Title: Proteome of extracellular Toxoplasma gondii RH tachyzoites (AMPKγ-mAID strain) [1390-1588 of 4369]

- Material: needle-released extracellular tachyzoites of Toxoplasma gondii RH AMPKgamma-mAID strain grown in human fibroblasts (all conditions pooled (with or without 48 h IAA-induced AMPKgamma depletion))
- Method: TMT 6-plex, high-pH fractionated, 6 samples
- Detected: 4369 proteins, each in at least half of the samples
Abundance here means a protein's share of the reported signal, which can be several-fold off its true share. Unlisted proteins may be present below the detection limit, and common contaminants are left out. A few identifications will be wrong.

gene	protein	amount (%)
TGGT1_261740	Uncharacterized protein	0.019
TGGT1_242890	Proteasome activator Blm10 mid region domain-containing protein	0.019
TGGT1_277850	trypsin domain-containing protein	0.019
TGGT1_237880	Uncharacterized protein	0.019
TGGT1_321530	cathepsin CPL	0.019
TGGT1_202490	AP2 domain transcription factor AP2VIIa-7	0.019
TGGT1_212090	Uncharacterized protein	0.019
TGGT1_268570	zinc finger (CCCH type) motif-containing protein	0.019
TGGT1_284050	DEAD/DEAH box helicase domain-containing protein	0.019
TGGT1_262070	putative ribosomal rna assembly protein mis3	0.019
TGGT1_250750	tRNA (uracil-5-)-methyltransferase	0.019
TGGT1_215740	putative notchless	0.019
TGGT1_319570	WD domain, G-beta repeat-containing protein	0.019
TGGT1_263810	Uncharacterized protein	0.019
TGGT1_207240	Ubiquitin-like domain-containing protein	0.019
TGGT1_256090	glycerophosphodiester phosphodiesterase family protein	0.019
TGGT1_228100	WD domain, G-beta repeat-containing protein	0.019
TGGT1_206480	Uncharacterized protein	0.019
TGGT1_240810	Transporter	0.019
TGGT1_257530	transporter, major facilitator family protein	0.019
TGGT1_263440	Ribosome biogenesis protein NOP53	0.019
TGGT1_261710	ankyrin repeat-containing protein	0.019
TGGT1_311920	GRAM domain-containing protein	0.019
TGGT1_271060	Sec1 family protein	0.019
TGGT1_273905	Hsp70-binding protein 1	0.019
TGGT1_290730	CS domain-containing protein	0.019
TGGT1_275680	ELM2 domain-containing protein	0.019
TGGT1_210790	putative dihydroorotate dehydrogenase reveal	0.019
TGGT1_239890	SCP family extracellular subfamily protein	0.019
TGGT1_240510	Uncharacterized protein	0.019
TGGT1_213300	Uncharacterized protein	0.019
TGGT1_220510	Uncharacterized protein	0.019
TGGT1_228470	ribosomal protein RPL15	0.019
TGGT1_259990	SAC3/GANP family protein	0.019
TGGT1_295070	helicase associated domain (ha2) protein	0.019
TGGT1_213940	CHCH domain-containing protein	0.019
TGGT1_297970	aspartyl aminopeptidase	0.019
TGGT1_264000	aldehyde dehydrogenase	0.019
TGGT1_298630	vacuolar transporter chaperone VTC2	0.019
TGGT1_240500	PITH domain-containing protein	0.019
TGGT1_203990	rhoptry protein ROP12	0.019
TGGT1_233820	DNA polymerase epsilon subunit B protein	0.019
TGGT1_211460	Uncharacterized protein	0.019
TGGT1_235150	transporter, major facilitator family protein	0.019
TGGT1_244390	coatomer epsilon subunit protein	0.018
TGGT1_262720	putative eukaryotic initiation factor-1A	0.018
TGGT1_228000	putative splicing factor 3A subunit 2	0.018
TGGT1_257040	TB2/DP1, HVA22 family protein	0.018
TGGT1_222360	E3 UFM1-protein ligase 1-like N-terminal domain-containing protein	0.018
TGGT1_293170	Uncharacterized protein	0.018
TGGT1_258050	actin like protein ALP2a	0.018
TGGT1_201140	Uncharacterized protein	0.018
TGGT1_275310	U1-type domain-containing protein	0.018
TGGT1_270220	Uncharacterized protein	0.018
TGGT1_229750	Fms-interacting protein	0.018
TGGT1_285760	U-snRNP-associated cyclophilin family protein	0.018
TGGT1_281440	Transmembrane protein	0.018
TGGT1_278030	Transmembrane protein	0.018
TGGT1_288720	ribosomal protein RPL10	0.018
TGGT1_225790	PDI family protein	0.018
TGGT1_313480	Uncharacterized protein	0.018
TGGT1_270070	synaptobrevin family protein	0.018
TGGT1_315110	prefoldin, alpha subunit protein	0.018
TGGT1_245610	Uncharacterized protein	0.018
TGGT1_321440	SWI2/SNF2 ISWI-like SANT	0.018
TGGT1_261440	ARM repeats containing protein	0.018
TGGT1_297180	CRAL/TRIO domain-containing protein	0.018
TGGT1_309800	RNA recognition motif-containing protein	0.018
TGGT1_209290	ribosomal protein RPS28	0.018
TGGT1_221180	Transmembrane protein	0.018
TGGT1_202890	Uncharacterized protein	0.018
TGGT1_289150	Transmembrane protein	0.018
TGGT1_269900	WD domain, G-beta repeat-containing protein	0.018
TGGT1_227910	Uncharacterized protein	0.018
TGGT1_283830	type I inorganic pyrophosphatase PPase	0.018
TGGT1_234930	SAG-related sequence SRS43	0.018
RASP1	Rhoptry apical surface protein 1	0.018
TGGT1_320100	RNA recognition motif-containing protein	0.018
TGGT1_220600	Transporter	0.018
TGGT1_285650	Uncharacterized protein	0.018
TGGT1_219460	Diphthamide biosynthesis protein 2	0.018
TGGT1_202572	ribophorin i protein	0.018
TGGT1_213010	Uncharacterized protein	0.018
TGGT1_320600	cold-shock DNA-binding domain-containing protein	0.018
TGGT1_300330	GCF C-terminal domain-containing protein	0.018
TGGT1_249690	Uncharacterized protein	0.018
TGGT1_221490	cell cycle regulator protein	0.018
TGGT1_209850	RNA recognition motif-containing protein	0.018
TGGT1_283730	endomembrane protein 70 subfamily protein	0.018
TGGT1_235690	Uncharacterized protein	0.018
TGGT1_272550	Serine/threonine-protein phosphatase 4 regulatory subunit 3-like central domain-containing protein	0.018
TGGT1_315490	rhoptry protein ROP10	0.018
TGGT1_296010	phosphatidylinositol 3- and 4-kinase	0.018
TGGT1_293190	endonuclease/exonuclease/phosphatase family protein	0.018
TGGT1_212880	surface antigen repeat-containing protein	0.018
TGGT1_255890	pyridine nucleotide-disulfide oxidoreductase domain-containing protein	0.018
TGGT1_319720	Uncharacterized protein	0.018
TGGT1_226420	peptidase family M3 protein	0.018
TGGT1_273070	putative GTPase activating protein for adp ribosylation factor	0.018
TGGT1_272520	Uncharacterized protein	0.018
TGGT1_216120	Uncharacterized protein	0.018
TGGT1_313770	Uncharacterized protein	0.018
TGGT1_226072	Ser/Thr phosphatase family protein	0.018
TGGT1_247600	Dynein light intermediate chain	0.018
TGGT1_209140	anti-silencing protein, ASF1 family protein	0.018
TGGT1_285710	Thioesterase domain-containing protein	0.018
TGGT1_282070	Uncharacterized protein	0.018
TGGT1_276130	cathepsin CPC2	0.018
TGGT1_227900	AP2 domain transcription factor AP2X-1	0.018
TGGT1_297460	Uncharacterized protein	0.018
TGGT1_279450	putative adenylosuccinate synthetase	0.018
TGGT1_280480	EF hand domain-containing protein	0.017
TGGT1_262710	Ctr copper transporter family protein	0.017
TGGT1_223000	dynein light chain DLC	0.017
TGGT1_286210	protein phosphatase 4, catalytic subunit	0.017
TGGT1_310450	putative myosin heavy chain	0.017
TGGT1_212770	Uncharacterized protein	0.017
TGGT1_231130	BOS complex subunit NCLN	0.017
TGGT1_280710	putative 20S proteasome subunit beta 7	0.017
TGGT1_242380	fatty acid elongase	0.017
TGGT1_318570	SFT2 family protein	0.017
TGGT1_285850	peptidyl-prolyl cis-trans isomerase, FKBP-type domain-containing protein	0.017
TGGT1_223880	zinc finger, C3HC4 type (RING finger) domain-containing protein	0.017
TGGT1_218830	Uncharacterized protein	0.017
TGGT1_248400	putative glyoxalase I	0.017
TGGT1_209890	Uncharacterized protein	0.017
TGGT1_202500	GAPM1a	0.017
TGGT1_203540	putative RNA binding protein	0.017
TGGT1_254610	Tim10/DDP family zinc finger superfamily protein	0.017
TGGT1_226690	Transmembrane protein	0.017
TGGT1_319300	Glycosylphosphatidylinositol anchor attachment protein 1	0.017
TGGT1_247020	putative high mobility group protein b1	0.017
TGGT1_242020	mannosyl-oligosaccharide glucosidase	0.017
TGGT1_213520	peptidase M20D, amidohydrolase	0.017
TGGT1_271430	Tetratricopeptide repeat-containing protein	0.017
TGGT1_209500	Uncharacterized protein	0.017
TGGT1_218840	mutS domain protein	0.017
TGGT1_227000	Uncharacterized protein	0.017
TGGT1_262640	Cg8 family protein	0.017
TGGT1_234560	Uncharacterized protein	0.017
TGGT1_211020	RNA recognition motif-containing protein	0.017
TGGT1_276110	cytochrome b5 family heme/steroid binding domain-containing protein	0.017
TGGT1_309220	GTPase activating protein for Arf protein	0.017
TGGT1_289550	WD domain, G-beta repeat-containing protein	0.017
TGGT1_226068	DnaJ domain-containing protein	0.017
TGGT1_315860	EF hand domain-containing protein	0.017
TGGT1_228460	Uncharacterized protein	0.017
TGGT1_205350	putative integral membrane protein, GNS1/SUR4 family protein	0.017
TGGT1_297520	proteophosphoglycan PPG1	0.017
TGGT1_225020	Uncharacterized protein	0.017
TGGT1_297340	Uncharacterized protein	0.017
TGGT1_272400	casein kinase ii regulatory subunit protein	0.017
TGGT1_263470	ubiquitin carboxyl-terminal hydrolase UCHL3	0.017
TGGT1_321480	SAG-related sequence SRS12B	0.017
TGGT1_273860	Uncharacterized protein	0.017
TGGT1_278490	Zn-finger, RING domain containing protein	0.017
TGGT1_220250	Nucleotide-sensitive chloride conductance regulator (ICln) protein	0.017
TGGT1_288800	endonuclease/exonuclease/phosphatase family protein	0.017
TGGT1_309265	oxidoreductase, short chain dehydrogenase/reductase family protein	0.017
TGGT1_209250	Transmembrane protein	0.017
TGGT1_278205	Uncharacterized protein	0.017
TGGT1_260670	putative centrin	0.017
TGGT1_254480	WD domain, G-beta repeat-containing protein	0.017
TGGT1_203630	ribosomal protein RPL44	0.017
TGGT1_251950	ribosomal protein l7/l12 c-terminal domain-containing protein	0.017
TGGT1_225730	putative membrane protein	0.017
TGGT1_264040	Uncharacterized protein	0.017
TGGT1_210700	Uncharacterized protein	0.017
TGGT1_312820	Uncharacterized protein	0.016
TGGT1_209170	Transmembrane protein	0.016
TGGT1_217480	Uncharacterized protein	0.016
TGGT1_219270	multi-pass transmembrane protein	0.016
TGGT1_279320	Poly(A) RNA polymerase mitochondrial-like central palm domain-containing protein	0.016
TGGT1_314830	putative pre-mRNA splicing factor subunit	0.016
TGGT1_305560	Vps51/Vps67 protein	0.016
TGGT1_305460	putative methionine aminopeptidase 2	0.016
TGGT1_306290	DNA-directed RNA polymerase III RPC1	0.016
TGGT1_258540	phosphoglycerate mutase family protein	0.016
TGGT1_295340	UV excision repair protein Rad23 protein	0.016
TGGT1_258360	Rhoptry neck protein RON1	0.016
TGGT1_201880	Ubiquinol-cytochrome C family reductase UQCRX/QCR9-like protein	0.016
TGGT1_201150	heavy metal translocating P-type ATPase subfamily protein	0.016
TGGT1_261430	Transmembrane protein	0.016
TGGT1_223910	acyltransferase domain-containing protein	0.016
TGGT1_315690	DnaJ domain-containing protein	0.016
TGGT1_237140	putative ethylene inducible protein	0.016
TGGT1_291600	gamma interferon inducible lysosomal thiol reductase (GILT) protein	0.016
TGGT1_258730	Transmembrane protein	0.016
TGGT1_205500	Utp14	0.016
TGGT1_235380	Uncharacterized protein	0.016
TGGT1_286730	SRP19 protein	0.016
TGGT1_283878	RNA recognition motif-containing protein	0.016
TGGT1_226980	Uncharacterized protein	0.016
TGGT1_266120	thioredoxin-dependent peroxidase TPX1/2	0.016
TGGT1_257070	Major ampullate spidroin 2	0.016
TGGT1_216580	Uncharacterized protein	0.016
TGGT1_305040	HEAT repeat-containing protein	0.016
TGGT1_264080	acyl carrier protein ACP	0.016
TGGT1_295000	Sec1 family protein	0.016